Title: Metabolite differences between ASCL1-high floating and ASCL1-low adherent mouse small cell lung cancer cells

Cells from small cell lung cancers arising in Rb1/Trp53 floxed (RP) mice were separated by growth behaviour. Neuroendocrine cells with high ASCL1 grow in suspension as floaters, and non-neuroendocrine ASCL1-low cells grow attached as stickers. Their polar metabolites were compared by HILIC LC-MS. ASCL1 is a master regulator of neuroendocrine fate, and the two states respond differently to cysteine deprivation and ferroptosis.

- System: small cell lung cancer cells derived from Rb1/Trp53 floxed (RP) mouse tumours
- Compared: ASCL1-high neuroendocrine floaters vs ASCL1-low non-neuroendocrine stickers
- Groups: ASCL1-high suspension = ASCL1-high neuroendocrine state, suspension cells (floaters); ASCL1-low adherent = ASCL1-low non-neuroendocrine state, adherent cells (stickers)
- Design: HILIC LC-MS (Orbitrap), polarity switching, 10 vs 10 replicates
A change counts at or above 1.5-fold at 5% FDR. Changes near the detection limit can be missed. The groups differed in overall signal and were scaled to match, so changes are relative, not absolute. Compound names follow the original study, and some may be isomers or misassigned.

Of 220 compounds compared, 42 were higher and 61 lower in “ASCL1-high suspension” than in “ASCL1-low adherent”.

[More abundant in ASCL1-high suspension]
- Guanidoacetic acid  37x, 10/10 agree
- 7-Methylguanine  18x, 10/10 agree
- AICAR  15x, 10/10 agree
- Hypoxanthine  13x, 10/10 agree
- S-Sulfocysteine  13x, 10/10 agree
- Deoxyuridine  12x, 10/10 agree
- Cystine  8x, 10/10 agree
- NADH  7.5x, 10/10 agree
- Phosphoethanolamine  7.5x, 10/10 agree
- Kynurenic acid  6.3x, 10/10 agree
- Folic acid  5.7x, 10/10 agree
- N-Acetylarginine  5.3x, 10/10 agree
- Phenylacetylglycine  4.9x, 10/10 agree
- Pyridoxal  4.8x, 10/10 agree
- N-Acetylhistidine  4.5x, 10/10 agree
- Ornithine  4.5x, 10/10 agree
- Formiminoglutamic acid  4.5x, 10/10 agree
- 1-Methyladenosine  4.3x, 10/10 agree
- Carnosine  4.3x, 10/10 agree
- Lactic acid  4.1x, 10/10 agree
- Thiamine  4x, 10/10 agree
- Glucose  3.8x, 10/10 agree
- Nicotinamide  3.6x, 10/10 agree
- p-Cresol sulfate  3.6x, 10/10 agree
- Hexosamine  3.6x, 10/10 agree
- Indole-3-acetic acid  3.6x, 10/10 agree
- Uracil  3.6x, 10/10 agree
- Uric acid  3.5x, 10/10 agree
- N-Acetylaspartylglutamic acid  3.4x, 10/10 agree
- Penicillin G  3.4x, 10/10 agree
- Targinine  3.4x, 10/10 agree
- Erythronic acid or Threonic acid  3.3x, 10/10 agree
- Hexitol  3.3x, 10/10 agree
- Pseudouridine  3.2x, 10/10 agree
- Orotic acid  3.1x, 10/10 agree
- Dimethylarginine  2.9x, 10/10 agree
- N-Acetylaspartic acid  2.9x, 10/10 agree
- CAR 5:0  2.7x, 10/10 agree
- Betaine  2.7x, 10/10 agree
- CAR 4:0;DC  2.7x, 10/10 agree
- CAR 14:1  2.6x, 10/10 agree
- Biotin  2.6x, 10/10 agree

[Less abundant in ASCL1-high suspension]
- 1-Methylnicotinamide  49x, 10/10 agree
- N-Acetylputrescine  48x, 10/10 agree
- gamma-Glutamylcysteine  26x, 10/10 agree
- Glutathione disulfide  16x, 10/10 agree
- N-Acetylmethionine  15x, 10/10 agree
- Cysteinylglycine  13x, 10/10 agree
- Methylmalonic acid  12x, 10/10 agree
- Dihydroxyacetone phosphate  9x, 10/10 agree
- UDP-glucuronic acid  9x, 10/10 agree
- Glutathione  8.6x, 10/10 agree
- Phosphocholine  7.9x, 10/10 agree
- dATP  5.6x, 10/10 agree
- dTMP  5.6x, 10/10 agree
- UDP-glucose  5x, 10/10 agree
- N-Formylmethionine  4.8x, 10/10 agree
- Phosphoenolpyruvic acid  4.7x, 10/10 agree
- cAMP  4.6x, 10/10 agree
- Pentose phosphate  4.2x, 10/10 agree
- Argininosuccinic acid  3.4x, 10/10 agree
- NADP+  3.2x, 10/10 agree
- Fumaric acid  3.1x, 10/10 agree
- LPA 18:1  3x, 10/10 agree
- Malic acid  2.9x, 10/10 agree
- UDP-N-acetylglucosamine  2.9x, 10/10 agree
- CDP-choline  2.8x, 10/10 agree
- UTP  2.8x, 10/10 agree
- Sphingosine  2.8x, 10/10 agree
- Creatine  2.8x, 10/10 agree
- Glucosamine 6-phosphate  2.7x, 10/10 agree
- dTTP  2.7x, 10/10 agree
- epsilon-(gamma-Glutamyl)lysine  2.7x, 10/10 agree
- Fructose 6-phosphate  2.5x, 10/10 agree
- GDP-fucose  2.5x, 10/10 agree
- Phenylalanylproline  2.4x, 10/10 agree
- CTP  2.3x, 10/10 agree
- 2-Phosphoglyceric acid or 3-Phosphoglyceric acid  2.3x, 10/10 agree
- Glutamic acid  2.2x, 10/10 agree
- Phosphocreatine  2.2x, 10/10 agree
- N-Acetylserine  2.1x, 10/10 agree
- Hexose bisphosphate  2.1x, 10/10 agree
- dCTP  2.1x, 10/10 agree
- Aspartic acid  2.1x, 10/10 agree
- Acetyl-CoA  2.1x, 10/10 agree
- Sedoheptulose 7-phosphate  2x, 10/10 agree
- ATP  2x, 10/10 agree
- Gluconic acid  2x, 10/10 agree
- UDP  1.9x, 10/10 agree
- CAR 4:0  1.9x, 10/10 agree
- 2-Oxoglutaric acid  1.9x, 10/10 agree
- Pantothenic acid  1.8x, 10/10 agree
- NADPH  1.8x, 10/10 agree
- Deoxyadenosine  1.8x, 9/10 agree
- N-Carbamoylaspartic acid  1.8x, 7/10 agree
- S-Adenosylhomocysteine  1.7x, 10/10 agree
- N-Acetylasparagine  1.7x, 10/10 agree
- Cystathionine  1.7x, 10/10 agree
- CDP  1.6x, 10/10 agree
- Serine  1.6x, 10/10 agree
- Glutamine  1.6x, 9/10 agree
- Threonine  1.6x, 10/10 agree
- gamma-Glutamylglycine  1.6x, 8/10 agree

The floating ASCL1-high cells have much less glutathione, glutathione disulfide, gamma-glutamylcysteine and cysteinylglycine, so glutathione and its synthesis and breakdown intermediates are lower in this state, although cystine and S-sulfocysteine are higher. Purine-related compounds such as hypoxanthine, 7-methylguanine, AICAR and uric acid are higher, and guanidoacetic acid is strongly raised while creatine falls. The two states also differ in attachment and growth, and some medium components such as cystine, folic acid and glucose may be raised partly by medium left in the pellets of the suspension cells.